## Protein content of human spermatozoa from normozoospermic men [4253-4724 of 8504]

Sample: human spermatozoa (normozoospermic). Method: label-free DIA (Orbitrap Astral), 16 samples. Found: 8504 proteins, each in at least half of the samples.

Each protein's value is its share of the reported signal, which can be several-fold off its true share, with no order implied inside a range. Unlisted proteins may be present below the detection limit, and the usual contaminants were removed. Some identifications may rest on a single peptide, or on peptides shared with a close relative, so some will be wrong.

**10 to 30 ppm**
ABHD4 ((Lyso)-N-acylphosphatidylethanolamine lipase)
ACBD5 (Acyl-CoA-binding domain-containing protein 5)
ACSF2 (Medium-chain acyl-CoA ligase ACSF2, mitochondrial)
ADAD2 (Adenosine deaminase domain-containing protein 2)
ADAM18 (Disintegrin and metalloproteinase domain-containing protein 18)
ADD3 (Gamma-adducin)
AFMID (Kynurenine formamidase)
AIRIM (AFG2-interacting ribosome maturation factor)
AKAP10 (A-kinase anchor protein 10, mitochondrial)
AKTIP (AKT-interacting protein)
ALG14 (UDP-N-acetylglucosamine transferase subunit ALG14)
ALG3 (Dol-P-Man:Man(5)GlcNAc(2)-PP-Dol alpha-1,3-mannosyltransferase)
ANAPC2 (Anaphase-promoting complex subunit 2)
ANKRD53 (Ankyrin repeat domain-containing protein 53)
ANO5 (Anoctamin-5)
APLP2 (Amyloid beta precursor like protein 2)
APOBEC3C (DNA dC->dU-editing enzyme APOBEC-3C)
ARFRP1 (ADP-ribosylation factor-related protein 1)
ARHGAP35 (Rho GTPase-activating protein 35)
ARHGEF16 (Rho guanine nucleotide exchange factor 16)
ARHGEF5 (Rho guanine nucleotide exchange factor 5)
ARL6 (ADP-ribosylation factor-like protein 6)
ARMC1 (Armadillo repeat-containing protein 1)
ASAP3 (Arf-GAP with SH3 domain, ANK repeat and PH domain-containing protein 3)
ATE1 (Arginyl-tRNA--protein transferase 1)
ATG12 (Ubiquitin-like protein ATG12)
ATG2B (Autophagy-related protein 2 homolog B)
ATP2B1 (Plasma membrane calcium-transporting ATPase 1)
ATP6V0C (V-type proton ATPase 16 kDa proteolipid subunit c)
AVL9 (Late secretory pathway protein AVL9 homolog)
BANK1 (B-cell scaffold protein with ankyrin repeats)
BBS4 (BBSome complex member BBS4)
BCAS3 (BCAS3 microtubule associated cell migration factor)
BCCIP (BRCA2 and CDKN1A-interacting protein)
BMP1 (Bone morphogenetic protein 1)
BOLL (Protein boule-like)
BRAP (BRCA1-associated protein)
C12orf57 (Protein C10)
C12orf60 (Uncharacterized protein C12orf60)
C17orf50 (Uncharacterized protein C17orf50)
C22orf42 (Uncharacterized protein C22orf42)
C3orf33 (Protein C3orf33)
C5orf52 (Uncharacterized protein C5orf52)
C6orf136 (Uncharacterized protein C6orf136)
CAGE1 (Cancer-associated gene 1 protein)
CALCOCO2 (Calcium-binding and coiled-coil domain-containing protein 2)
CAPRIN1 (Caprin-1)
CASTOR2 (Cytosolic arginine sensor for mTORC1 subunit 2)
CCDC138 (Coiled-coil domain-containing protein 138)
CCDC157 (Coiled-coil domain-containing protein 157)
CCDC187 (Coiled-coil domain-containing protein 187)
CCDC43 (Coiled-coil domain-containing protein 43)
CCDC47 (PAT complex subunit CCDC47)
CCDC97 (Coiled-coil domain-containing protein 97)
CCNA2 (Cyclin-A2)
CCNYL1B/CCNYL3 (Cyclin-Y-like protein 1B)
CDAN1 (Codanin-1)
CDC23 (Cell division cycle protein 23 homolog)
CDC37L1 (Hsp90 co-chaperone Cdc37-like 1)
CEP112 (Centrosomal protein of 112 kDa)
CEP41 (Centrosomal protein of 41 kDa)
CEP44 (Centrosomal protein of 44 kDa)
CEP57 (Centrosomal protein of 57 kDa)
CERS4 (Ceramide synthase 4)
CFAP141 (Cilia- and flagella-associated protein 141)
CFAP221 (Cilia- and flagella-associated protein 221)
CFAP92 (Uncharacterized protein CFAP92)
CHST14 (Carbohydrate sulfotransferase 14)
CIAO2A (Cytosolic iron-sulfur assembly component 2A)
CIB1 (Calcium and integrin-binding protein 1)
CISD3 (CDGSH iron-sulfur domain-containing protein 3, mitochondrial)
CLINT1 (Clathrin interactor 1)
CLPSL2 (Colipase-like protein 2)
CLTB (Clathrin light chain B)
CNTFR (Ciliary neurotrophic factor receptor subunit alpha)
COA1 (Cytochrome c oxidase assembly factor 1 homolog)
COMMD8 (COMM domain-containing protein 8)
COMP (Cartilage oligomeric matrix protein)
COX17 (Cytochrome c oxidase copper chaperone)
CP (Ceruloplasmin)
CPNE4 (Copine-4)
CPSF2 (Cleavage and polyadenylation specificity factor subunit 2)
CPT1C (Palmitoyl thioesterase CPT1C)
CRB3 (Protein crumbs homolog 3)
CRKL (Crk-like protein)
CRPPA (D-ribitol-5-phosphate cytidylyltransferase)
CSNK1G2 (Casein kinase I isoform gamma-2)
CSNK2A2IP (Casein kinase II subunit alpha'-interacting protein)
CST8 (Cystatin-8)
CT47C1 (Cancer/testis antigen family 47 member C1)
CYB561D2 (Transmembrane reductase CYB561D2)
CYP51A1 (Lanosterol 14-alpha demethylase)
DCAF8 (DDB1- and CUL4-associated factor 8)
DDX39B (Spliceosome RNA helicase DDX39B)
DDX43 (Probable ATP-dependent RNA helicase DDX43)
DEFB112 (Beta-defensin 112)
DENND1A (DENN domain-containing protein 1A)
DENND4C (DENN domain-containing protein 4C)
DENND5A (DENN domain-containing protein 5A)
DEPTOR (DEP domain-containing mTOR-interacting protein)
DHRS13 (Dehydrogenase/reductase SDR family member 13)
DIS3L2 (DIS3-like exonuclease 2)
DMAC1 (Distal membrane-arm assembly complex protein 1)
DNAH14 (Dynein axonemal heavy chain 14)
DNM3 (Dynamin-3)
DPH1 (2-(3-amino-3-carboxypropyl)histidine synthase subunit 1)
DUOXA1 (Dual oxidase maturation factor 1)
DYRK1A (Dual specificity tyrosine-phosphorylation-regulated kinase 1A)
EIF1 (Eukaryotic translation initiation factor 1)
EIF1AY (Eukaryotic translation initiation factor 1A, Y-chromosomal)
EIF4H (Eukaryotic translation initiation factor 4H)
ELAVL1 (ELAV-like protein 1)
ELMO3 (Engulfment and cell motility protein 3)
ELOA (Elongin-A)
ELP4 (Elongator complex protein 4)
EMC4 (ER membrane protein complex subunit 4)
EML3 (Echinoderm microtubule-associated protein-like 3)
ENDOD1 (Endonuclease domain-containing 1 protein)
EPM2AIP1 (EPM2A-interacting protein 1)
ESYT2 (Extended synaptotagmin-2)
F11R (Junctional adhesion molecule A)
FAM114A1 (Protein NOXP20)
FAM135B (Protein FAM135B)
FAM234A (Protein FAM234A)
FAM8A1 (Protein FAM8A1)
FAM98A (Protein FAM98A)
FAT1 (Protocadherin Fat 1)
FBLN1 (Fibulin-1)
FBXL18 (F-box/LRR-repeat protein 18)
FBXO21 (F-box only protein 21)
FDFT1 (Squalene synthase)
FDX1 (Adrenodoxin, mitochondrial)
FGGY (FGGY carbohydrate kinase domain-containing protein)
FUCA2 (Plasma alpha-L-fucosidase)
GABARAP (Gamma-aminobutyric acid receptor-associated protein)
GABARAPL2 (Gamma-aminobutyric acid receptor-associated protein-like 2)
GCC1 (GRIP and coiled-coil domain-containing protein 1)
GDF15 (Growth/differentiation factor 15)
GEMIN5 (Gem-associated protein 5)
GGCX (Vitamin K-dependent gamma-carboxylase)
GOLGA3 (Golgin subfamily A member 3)
GOLGA6A (Golgin subfamily A member 6A)
GOLGA6L24 (Golgin subfamily A member 6-like protein 24)
GOLGA7 (Golgin subfamily A member 7)
GRN (Progranulin)
GTPBP2 (GTP-binding protein 2)
H2BK1 (Histone H2B type 2-K1)
HEATR4 (HEAT repeat-containing protein 4)
HEATR6 (HEAT repeat-containing protein 6)
HEBP1 (Heme-binding protein 1)
HHIPL2 (HHIP-like protein 2)
HK3 (Hexokinase-3)
HLA-B (HLA class I histocompatibility antigen, B alpha chain)
HLA-DPA1 (HLA class II histocompatibility antigen, DP alpha 1 chain)
HMOX1 (Heme oxygenase 1)
HP1BP3 (Heterochromatin protein 1-binding protein 3)
HSPB8 (Heat shock protein beta-8)
ICE1 (Little elongation complex subunit 1)
IDNK (Probable gluconokinase)
IFITM10 (Interferon-induced transmembrane protein 10)
IFNAR1 (Interferon alpha/beta receptor 1)
IL13RA2 (Interleukin-13 receptor subunit alpha-2)
INPP5A (Inositol polyphosphate-5-phosphatase A)
INPP5K (Inositol polyphosphate 5-phosphatase K)
ITPR2 (Inositol 1,4,5-trisphosphate-gated calcium channel ITPR2)
ITPR3 (Inositol 1,4,5-trisphosphate-gated calcium channel ITPR3)
JAKMIP3 (Janus kinase and microtubule-interacting protein 3)
JMJD8 (JmjC domain-containing protein 8)
KBTBD11 (Kelch repeat and BTB domain-containing protein 11)
KEAP1 (Kelch-like ECH-associated protein 1)
KHSRP (Far upstream element-binding protein 2)
KIF11 (Kinesin-like protein KIF11)
KIF21A (Kinesin-like protein KIF21A)
KIF2A (Kinesin-like protein KIF2A)
KIF2B (Kinesin-like protein KIF2B)
KL (Klotho)
KYAT1 (Kynurenine--oxoglutarate transaminase 1)
KYNU (Kynureninase)
LAMA4 (Laminin subunit alpha-4)
LARP1 (La-related protein 1)
LIG3 (DNA ligase 3)
LIMCH1 (LIM and calponin homology domains-containing protein 1)
LKAAEAR1 (Protein LKAAEAR1)
LMF1 (Lipase maturation factor 1)
LMLN (Leishmanolysin-like peptidase)
LMNTD1 (Lamin tail domain-containing protein 1)
LRPAP1 (Alpha-2-macroglobulin receptor-associated protein)
LRRC36 (Leucine-rich repeat-containing protein 36)
LRSAM1 (E3 ubiquitin-protein ligase LRSAM1)
LTC4S (Leukotriene C4 synthase)
LYN (Tyrosine-protein kinase Lyn)
LYRM7 (Complex III assembly factor LYRM7)
LZIC (Protein LZIC)
MAGEC1 (Melanoma-associated antigen C1)
MAN1A1 (Mannosyl-oligosaccharide 1,2-alpha-mannosidase IA)
MAN1A2 (Mannosyl-oligosaccharide 1,2-alpha-mannosidase IB)
MAN1C1 (Mannosyl-oligosaccharide 1,2-alpha-mannosidase IC)
MAP1LC3B2/MAP1LC3B (Microtubule-associated protein 1 light chain 3 beta 2)
MAP3K7 (Mitogen-activated protein kinase kinase kinase 7)
MAP4K4 (Mitogen-activated protein kinase kinase kinase kinase 4)
MAPKAPK3 (MAP kinase-activated protein kinase 3)
MAPRE3 (Microtubule-associated protein RP/EB family member 3)
MARK2 (Serine/threonine-protein kinase MARK2)
MARK3 (MAP/microtubule affinity-regulating kinase 3)
MAVS (Mitochondrial antiviral-signaling protein)
MBOAT2 (Membrane-bound glycerophospholipid O-acyltransferase 2)
MCEMP1 (Mast cell-expressed membrane protein 1)
MDP1 (Magnesium-dependent phosphatase 1)
MEX3B (RNA-binding protein MEX3B)
MFAP2 (Microfibrillar-associated protein 2)
MFSD10 (Major facilitator superfamily domain-containing protein 10)
MFSD6 (Major facilitator superfamily domain-containing protein 6)
MICALL1 (MICAL-like protein 1)
MIPEP (Mitochondrial intermediate peptidase)
MLPH (Melanophilin)
MON1B (Vacuolar fusion protein MON1 homolog B)
MRE11 (Double-strand break repair protein MRE11)
MRPS27 (Small ribosomal subunit protein mS27)
MTFP1 (Mitochondrial fission process protein 1)
MTIF2 (Translation initiation factor IF-2, mitochondrial)
MX1 (Interferon-induced GTP-binding protein Mx1)
MYD88 (Myeloid differentiation primary response protein MyD88)
MYH7 (Myosin-7)
MYO1G (Unconventional myosin-Ig)
MYO9B (Unconventional myosin-IXb)
NAA40 (N-alpha-acetyltransferase 40)
NAA80 (N-alpha-acetyltransferase 80)
NAAA (N-acylethanolamine-hydrolyzing acid amidase)
NAGLU (Alpha-N-acetylglucosaminidase)
NBEAL1 (Neurobeachin-like protein 1)
NBR1 (Next to BRCA1 gene 1 protein)
NCEH1 (Neutral cholesterol ester hydrolase 1)
NCKIPSD (NCK-interacting protein with SH3 domain)
NDUFA7 (NADH dehydrogenase [ubiquinone] 1 alpha subcomplex subunit 7)
NDUFC1 (NADH dehydrogenase [ubiquinone] 1 subunit C1, mitochondrial)
NECTIN2 (Nectin-2)
NEDD4 (E3 ubiquitin-protein ligase NEDD4)
NELFB (Negative elongation factor B)
NFKB1 (Nuclear factor NF-kappa-B p105 subunit)
NFKB2 (Nuclear factor NF-kappa-B p100 subunit)
NFKBIB (NF-kappa-B inhibitor beta)
NFXL1 (NF-X1-type zinc finger protein NFXL1)
NISCH (Nischarin)
NLN (Neurolysin, mitochondrial)
NOP58 (Nucleolar protein 58)
NQO2 (Ribosyldihydronicotinamide dehydrogenase [quinone])
NRM (Nurim)
NRXN3 (Neurexin-3-beta)
NTAN1 (Protein N-terminal asparagine amidohydrolase)
NTN3 (Netrin-3)
NUB1 (NEDD8 ultimate buster 1)
NUDT1 (Oxidized purine nucleoside triphosphate hydrolase)
NUP153 (Nuclear pore complex protein Nup153)
NUP50 (Nuclear pore complex protein Nup50)
OAS3 (2'-5'-oligoadenylate synthase 3)
OGT (UDP-N-acetylglucosamine--peptide N-acetylglucosaminyltransferase 110 kDa subunit)
OR4C16 (Olfactory receptor 4C16)
OXR1 (Oxidation resistance protein 1)
P0DOX6 (Immunoglobulin mu heavy chain)
P0DOX7 (Immunoglobulin kappa light chain)
P3R3URF (PIK3R3 upstream open reading frame protein)
PAK1 (Serine/threonine-protein kinase PAK 1)
PANK2 (Pantothenate kinase 2, mitochondrial)
PANK3 (Pantothenate kinase 3)
PARD6B (Partitioning defective 6 homolog beta)
PATE4 (Prostate and testis expressed protein 4)
PBK (Lymphokine-activated killer T-cell-originated protein kinase)
PCARE (Photoreceptor cilium actin regulator)
PCBD2 (Pterin-4-alpha-carbinolamine dehydratase 2)
PCDHGB6 (Protocadherin gamma-B6)
PCYOX1L (Prenylcysteine oxidase 1-like)
PDCL3 (Phosducin-like protein 3)
PEX10 (Peroxisome biogenesis factor 10)
PFN4 (Profilin-4)
PGAP6 (Post-GPI attachment to proteins factor 6)
PHYHIP (Phytanoyl-CoA hydroxylase-interacting protein)
PI4K2B (Phosphatidylinositol 4-kinase type 2-beta)
PIGK (GPI-anchor transamidase)
PIK3R1 (Phosphatidylinositol 3-kinase regulatory subunit alpha)
PIK3R4 (Phosphoinositide 3-kinase regulatory subunit 4)
PIP4K2A (Phosphatidylinositol 5-phosphate 4-kinase type-2 alpha)
PIP5K1C (Phosphatidylinositol 4-phosphate 5-kinase type-1 gamma)
PLCL1 (Inactive phospholipase C-like protein 1)
PLSCR4 (Phospholipid scramblase 4)
PLTP (Phospholipid transfer protein)
PNKD (Probable thioesterase PNKD)
POLR1C (DNA-directed RNA polymerases I and III subunit RPAC1)
POLR2B (DNA-directed RNA polymerase II subunit RPB2)
POLR2E (DNA-directed RNA polymerases I, II, and III subunit RPABC1)
PPFIA4 (Liprin-alpha-4)
PPP1R2 (Protein phosphatase inhibitor 2)
PPP1R2C (Protein phosphatase inhibitor 2 family member C)
PPP1R3G (Protein phosphatase 1 regulatory subunit 3G)
PPP2R2B (Serine/threonine-protein phosphatase 2A 55 kDa regulatory subunit B beta isoform)
PRKAB1 (5'-AMP-activated protein kinase subunit beta-1)
PRKACB (cAMP-dependent protein kinase catalytic subunit beta)
PRKAG2 (5'-AMP-activated protein kinase subunit gamma-2)
PRPF19 (Pre-mRNA-processing factor 19)
PRUNE2 (Protein prune homolog 2)
PRXL2B (Prostamide/prostaglandin F synthase)
PSMG3 (Proteasome assembly chaperone 3)
PTBP1 (Polypyrimidine tract-binding protein 1)
PTGS1 (Prostaglandin G/H synthase 1)
PTK2 (Focal adhesion kinase 1)
PTPN9 (Tyrosine-protein phosphatase non-receptor type 9)
PUSL1 (tRNA pseudouridine synthase-like 1)
QTRT1 (Queuine tRNA-ribosyltransferase catalytic subunit 1)
RAB11FIP1 (Rab11 family-interacting protein 1)
RAB33B (Ras-related protein Rab-33B)
RAB43 (Ras-related protein Rab-43)
RABEP1 (Rab GTPase-binding effector protein 1)
RABGEF1 (Rab5 GDP/GTP exchange factor)
RABL2B (Rab-like protein 2B)
RANBP9 (Ran-binding protein 9)
RAP2B (Ras-related protein Rap-2b)
RBM12B (RNA-binding protein 12B)
RBM14 (RNA-binding protein 14)
RBM46 (Probable RNA-binding protein 46)
RBM47 (RNA-binding protein 47)
RBM8A (RNA-binding protein 8A)
RETSAT (All-trans-retinol 13,14-reductase)
RFK (Riboflavin kinase)
RIMOC1 (RAB7A-interacting MON1-CCZ1 complex subunit 1)
RIPOR1 (Rho family-interacting cell polarization regulator 1)
RMND5A (E3 ubiquitin-protein transferase RMND5A)
RMND5B (E3 ubiquitin-protein transferase RMND5B)
RNF31 (E3 ubiquitin-protein ligase RNF31)
RPA3 (Replication protein A 14 kDa subunit)
RPS24 (Small ribosomal subunit protein eS24)
RPS6KB1 (Ribosomal protein S6 kinase beta-1)
RSPH4A (Radial spoke head protein 4 homolog A)
RTKN (Rhotekin)
RTL8A (Retrotransposon Gag-like protein 8A)
RWDD2A (RWD domain-containing protein 2A)
RXYLT1 (Ribitol-5-phosphate xylosyltransferase 1)
S100A12 (Protein S100-A12)
S1PR3 (Sphingosine 1-phosphate receptor 3)
SBF1 (Myotubularin-related protein 5)
SCAMP5 (Secretory carrier-associated membrane protein 5)
SCD (Stearoyl-CoA desaturase)
SCYL2 (SCY1-like protein 2)
SDSL (Serine dehydratase-like)
SELENOF (Selenoprotein F)
SELENOK (Selenoprotein K)
SETD9 (SET domain-containing protein 9)
SFT2D1 (Vesicle transport protein SFT2A)
SH3GL1 (Endophilin-A2)
SHARPIN (Sharpin)
SHROOM1 (Protein Shroom1)
SIAH2/SIAH1 (E3 ubiquitin-protein ligase SIAH2)
SLC25A52 (Mitochondrial nicotinamide adenine dinucleotide transporter SLC25A52)
SLC27A1 (Long-chain fatty acid transport protein 1)
SLC28A3 (Solute carrier family 28 member 3)
SLC38A10 (Solute carrier family 38 member 10)
SLC38A9 (Neutral amino acid transporter 9)
SLC41A3 (Solute carrier family 41 member 3)
SLC9C1 (Solute carrier family 9 member C1)
SLIT3 (Slit homolog 3 protein)
SMAD2 (Mothers against decapentaplegic homolog 2)
SMAD4 (Mothers against decapentaplegic homolog 4)
SMAP1 (Stromal membrane-associated protein 1)
SMAP2 (Stromal membrane-associated protein 2)
SMIM1 (Small integral membrane protein 1)
SMIM12 (Small integral membrane protein 12)
SMIM13 (Small integral membrane protein 13)
SNRPA (U1 small nuclear ribonucleoprotein A)
SNRPD2 (Small nuclear ribonucleoprotein Sm D2)
SNRPD3 (Small nuclear ribonucleoprotein Sm D3)
SNRPGP15/SNRPG (Putative small nuclear ribonucleoprotein G-like protein 15)
SNX18 (Sorting nexin-18)
SNX27 (Sorting nexin-27)
SOS1 (Son of sevenless homolog 1)
SPANXN3 (Sperm protein associated with the nucleus on the X chromosome N3)
SPINT4 (Kunitz-type protease inhibitor 4)
SPRYD3 (SPRY domain-containing protein 3)
SRC (Proto-oncogene tyrosine-protein kinase Src)
SRPX (Sushi repeat-containing protein SRPX)
SRRT (Serrate RNA effector molecule homolog)
SSB (Lupus La protein)
SSRP1 (FACT complex subunit SSRP1)
SSX2IP (Afadin- and alpha-actinin-binding protein)
STAT2 (Signal transducer and activator of transcription 2)
STK16 (Serine/threonine-protein kinase 16)
STMN1 (Stathmin)
STXBP1 (Syntaxin-binding protein 1)
SUGP2 (SURP and G-patch domain-containing protein 2)
SUMO1 (Small ubiquitin-related modifier 1)
SURF1 (Surfeit locus protein 1)
SYNJ2 (Synaptojanin-2)
SYS1 (Protein SYS1 homolog)
SYTL4 (Synaptotagmin-like protein 4)
TAMM41 (Phosphatidate cytidylyltransferase, mitochondrial)
TANGO2 (Transport and Golgi organization protein 2 homolog)
TATDN1 (Deoxyribonuclease TATDN1)
TBC1D10A (TBC1 domain family member 10A)
TBC1D8 (TBC1 domain family member 8)
TBCC (Tubulin-specific chaperone C)
TCAF1 (TRPM8 channel-associated factor 1)
TCIRG1 (V-type proton ATPase 116 kDa subunit a 3)
TCTN2 (Tectonic-2)
TECPR1 (Tectonin beta-propeller repeat-containing protein 1)
TENT5C (Terminal nucleotidyltransferase 5C)
TEX14 (Inactive serine/threonine-protein kinase TEX14)
TGFBR3 (Transforming growth factor beta receptor type 3)
THBS4 (Thrombospondin-4)
THY1 (Thy-1 membrane glycoprotein)
TIMM23 (Mitochondrial import inner membrane translocase subunit Tim23)
TMC5 (Transmembrane channel-like protein 5)
TMEM101 (Transmembrane protein 101)
TMEM128 (Transmembrane protein 128)
TMEM164 (Transmembrane protein 164)
TMEM219 (Insulin-like growth factor-binding protein 3 receptor)
TMEM231 (Transmembrane protein 231)
TMEM238 (Transmembrane protein 238)
TMEM262 (Cation channel sperm-associated auxiliary subunit TMEM262)
TMEM59 (Transmembrane protein 59)
TMEM67 (Meckelin)
TMEM87B (Transmembrane protein 87B)
TMF1 (TATA element modulatory factor)
TMPRSS9 (Transmembrane protease serine 9)
TOR1AIP2 (Torsin-1A-interacting protein 2)
TP53I3 (Quinone oxidoreductase PIG3)
TPM1 (Tropomyosin alpha-1 chain)
TRAF6 (TNF receptor-associated factor 6)
TRAPPC12 (Trafficking protein particle complex subunit 12)
TRAPPC9 (Trafficking protein particle complex subunit 9)
TRIM32 (E3 ubiquitin-protein ligase TRIM32)
TRIM47 (E3 ubiquitin-protein ligase TRIM47)
TRRAP (Transformation/transcription domain-associated protein)
TSC22D4 (TSC22 domain family protein 4)
TSPAN6 (Tetraspanin-6)
TTC39C (Tetratricopeptide repeat protein 39C)
TTC7A (Tetratricopeptide repeat protein 7A)
TTC8 (Tetratricopeptide repeat protein 8)
TTI2 (TELO2-interacting protein 2)
TTLL4 (Tubulin monoglutamylase TTLL4)
TUBGCP2 (Gamma-tubulin complex component 2)
TUBGCP4 (Gamma-tubulin complex component 4)
TVP23C/TVP23B (Golgi apparatus membrane protein TVP23 homolog C)
TXNDC9 (Thioredoxin domain-containing protein 9)
U2AF1 (Splicing factor U2AF 35 kDa subunit)
U2AF2 (Splicing factor U2AF 65 kDa subunit)
UBE2J1 (Ubiquitin-conjugating enzyme E2 J1)
UBE2L6 (Ubiquitin/ISG15-conjugating enzyme E2 L6)
UBE2Q2 (Ubiquitin-conjugating enzyme E2 Q2)
UBE3B (Ubiquitin-protein ligase E3B)
UBIAD1 (UbiA prenyltransferase domain-containing protein 1)
UBXN1 (UBX domain-containing protein 1)
UFSP2 (Ufm1-specific protease 2)
UPRT (Uracil phosphoribosyltransferase homolog)
UQCC2 (Ubiquinol-cytochrome c reductase complex assembly factor 2)
UXT (Protein UXT)
VAV3 (Guanine nucleotide exchange factor VAV3)
VCL (Vinculin)
VPS37C (Vacuolar protein sorting-associated protein 37C)
WASH3P/WASH2P (Putative WAS protein family homolog 3)
WDFY1 (WD repeat and FYVE domain-containing protein 1)
WDR13 (WD repeat-containing protein 13)
WDR18 (WD repeat-containing protein 18)
WDR44 (WD repeat-containing protein 44)
WDR45 (WD repeat domain phosphoinositide-interacting protein 4)
WDR97 (WD repeat-containing protein 97)
WDSUB1 (WD repeat, SAM and U-box domain-containing protein 1)
WWP1 (NEDD4-like E3 ubiquitin-protein ligase WWP1)
XPO5 (Exportin-5)
XRRA1 (X-ray radiation resistance-associated protein 1)
YIPF3 (Protein YIPF3)
YOD1 (Ubiquitin thioesterase OTU1)
ZBTB8OS (Protein archease)
ZNF610 (Zinc finger protein 610)
ZNF622 (Cytoplasmic 60S subunit biogenesis factor ZNF622)
ZSWIM8 (Zinc finger SWIM domain-containing protein 8)